**EIF4A1 – ATP-dependent RNA helicase in Equus caballus**

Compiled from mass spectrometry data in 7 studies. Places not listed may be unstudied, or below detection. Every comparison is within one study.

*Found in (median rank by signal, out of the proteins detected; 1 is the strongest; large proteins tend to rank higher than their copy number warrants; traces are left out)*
myofibroblasts | #140 of 3200 (1 study)
synovial fluid | #100 of 670 (1 study)
yolk sac fluid | #180 of 660 (1 study)
common digital extensor tendon | #450 of 3800 (1 study)
superficial digital flexor tendon | #500 of 4600 (1 study)
deep digital flexor tendon | #460 of 3900 (1 study)
uterine fluid | #160 of 360 (1 study)
endometrium | #680 of 2000 (1 study)
articular cartilage | #860 of 3000 (1 study)
right atrium | #1500 of 4800 (1 study)
left atrium | #1800 of 4500 (1 study)
right ventricle | #1900 of 4600 (1 study)
left ventricle | #2300 of 4500 (1 study)